== Cyp2c70 Cytochrome P450 2C70 in Rattus norvegicus ==

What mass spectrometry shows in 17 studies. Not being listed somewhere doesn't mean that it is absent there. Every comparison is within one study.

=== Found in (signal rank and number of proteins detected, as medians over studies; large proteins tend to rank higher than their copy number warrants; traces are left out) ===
- liver microtissues | #230 of 880 (1 study)
- primary hepatocytes | #370 of 2200 (1 study)
- liver | #700 of 3000 (14 studies, middle half 380 to 1000)

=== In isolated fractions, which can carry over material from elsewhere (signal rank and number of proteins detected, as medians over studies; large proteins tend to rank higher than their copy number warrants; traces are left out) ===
- liver, microsomes | #110 of 5400 (1 study)

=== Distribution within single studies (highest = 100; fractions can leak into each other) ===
- liver 100

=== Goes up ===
- rat 3D liver microtissues (spheroids of hepatocytes); 750 µM phenobarbital (72 h) vs untreated: 1.5× (n=4)

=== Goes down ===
- liver of rats; ZSF1 obese HFpEF vs WKY control: 2× (n=5)

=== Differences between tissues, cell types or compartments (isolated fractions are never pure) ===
- Rattus norvegicus; brain vs liver: quantified only in liver (n=3)
- Rattus norvegicus; kidney vs liver: quantified only in liver (n=3)
- Rattus norvegicus; liver vs brain: quantified only in liver (n=8, technical repeats)
- Rattus norvegicus; testis vs liver, both fresh frozen: quantified only in liver frozen (n=4)
- Rattus norvegicus; testis vs liver: quantified only in liver (n=3)